# APZ42_015930 – Uncharacterized protein in Daphnia magna [A0A0P5ZK71]

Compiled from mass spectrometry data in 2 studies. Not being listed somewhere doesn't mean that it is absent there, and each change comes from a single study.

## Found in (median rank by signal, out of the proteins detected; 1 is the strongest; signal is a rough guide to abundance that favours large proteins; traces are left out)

whole organism [#400 of 2300 (1 study)]
whole body [#1300 of 4400 (1 study)]
gut [#1600 of 5000 (1 study)]